AP complex subunit beta (AP1B1), Chlorocebus sabaeus

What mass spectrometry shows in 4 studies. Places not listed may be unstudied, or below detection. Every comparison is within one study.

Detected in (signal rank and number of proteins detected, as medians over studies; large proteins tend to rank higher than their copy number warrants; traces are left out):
* COS-7 cells; no. 1000 of 7900 (1 study)
* Vero E6 cells (Chlorocebus sabaeus with Severe acute respiratory syndrome coronavirus 2); no. 830 of 4400 (3 studies, 720 to 1500)
* Vero E6 cells; no. 1600 of 5100 (2 studies, 1500 to 1600)